**Metabolites in mouse bone marrow-derived macrophages 18 h after ingesting heat-killed E. coli (LC-MS, negative mode)**

Mouse bone marrow-derived macrophages were fed heat-killed E. coli at a multiplicity of infection of 25 and harvested 18 hours later. The bacteria were a thymidine-requiring strain grown on uniformly 13C-labelled glucose, so carbon from degraded bacteria can be traced into host metabolites. Extracts of the cell pellets were profiled by reversed-phase LC-MS in negative ion mode.

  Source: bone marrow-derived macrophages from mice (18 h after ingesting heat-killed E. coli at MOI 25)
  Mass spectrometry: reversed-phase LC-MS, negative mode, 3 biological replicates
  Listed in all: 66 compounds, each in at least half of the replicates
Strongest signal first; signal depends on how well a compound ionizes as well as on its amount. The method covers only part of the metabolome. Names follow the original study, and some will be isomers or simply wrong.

  Phosphate
  Taurine
  Itaconic acid
  N-Acetylneuraminic acid
  Glutathione
  Malic acid
  Phosphoethanolamine
  Pyrophosphate
  Palmitic acid
  Lactic acid
  Inosine
  Ribose 1-phosphate
  AMP
  FA 18:1
  Stearic acid
  Arachidonic acid
  Xanthine
  Citric acid
  Myristic acid
  UMP
  Nonanoic acid
  IMP
  GMP
  Glucose
  2-Hydroxyglutaric acid or Citramalic acid
  Glyceraldehyde 3-phosphate or Dihydroxyacetone phosphate
  Decanoic acid
  Ascorbic acid
  Docosahexaenoic acid
  IDP
  Fumaric acid
  Octanoic acid
  FA 16:1
  Heptanoic acid
  Mannitol or Sorbitol
  Pyruvic acid
  UDP-N-acetylglucosamine
  5,6-Dihydrouracil
  ADP-ribose
  CMP-N-acetylneuraminic acid
  EPA
  2-Phosphoglyceric acid or 3-Phosphoglyceric acid
  Linoleic acid
  Uric acid
  UDP-glucose
  Nicotinic acid mononucleotide
  Glycerol 3-phosphate
  N-Methylethanolamine phosphate
  Allantoin
  5,6-Dihydrothymine
  2-Oxoglutaric acid
  Sedoheptulose 1-phosphate or Sedoheptulose 7-phosphate
  3-Phosphonooxypyruvic acid
  Ribose
  Phosphocreatine
  Dehydroascorbic acid
  Glucosamine 1-phosphate
  Arabitol
  Fructose 1,6-bisphosphate
  FA 14:1
  Maltose
  Argininosuccinic acid
  Oxaloacetic acid
  6-Phosphogluconolactone
  alpha-Linolenic acid
  Dihydrofolic acid

Taurine, itaconate, N-acetylneuraminic acid and glutathione are among the strongest signals after inorganic phosphate. Part of the measured material may come from phagocytosed bacteria that had not yet been fully degraded, not only from the macrophages' own metabolism.